## 5572992 – 28 kDa heat- and acid-stable phosphoprotein (PDGF-associated protein), putative, Aedes aegypti

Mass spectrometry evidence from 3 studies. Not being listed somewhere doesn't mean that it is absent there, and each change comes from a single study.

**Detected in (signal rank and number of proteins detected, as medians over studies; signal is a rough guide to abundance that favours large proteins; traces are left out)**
  Aag-2 cells (Aedes aegypti with Chikungunya virus) [no. 620 of 1300 (1 study)]
  Aag-2 cells [no. 660 of 1400 (1 study)]
  midgut [no. 1200 of 2900 (1 study)]
  testis (Aedes aegypti with Wolbachia pipientis) [no. 1500 of 2400 (1 study)]